# Naip5 Baculoviral IAP repeat-containing protein 1e in Mus musculus

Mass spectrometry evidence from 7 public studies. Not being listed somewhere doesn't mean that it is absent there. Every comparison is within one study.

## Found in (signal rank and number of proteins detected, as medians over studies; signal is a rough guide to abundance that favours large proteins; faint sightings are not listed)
  cortical GFP-negative cells | rank 2000 of 3200 (1 study)
  colon | rank 3400 of 8800 (1 study)
  IMG microglial cells | rank 3800 of 8100 (1 study)

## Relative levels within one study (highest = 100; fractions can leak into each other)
  brain 100

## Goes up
  Compound 27 Elovl1 inhibitor (5 days) vs vehicle — cytoplasmic fraction of bone marrow cells from INR leukemic mice co-cultured with bone marrow endothelial cells — 1.5-fold (n=3)

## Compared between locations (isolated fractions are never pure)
  brain capillary fraction vs whole brain lysate — Mus musculus — 7.5-fold lower (n=4)
  cerebellum vs hippocampus, males — Mus musculus synaptic membranes — 2.2-fold lower (n=4)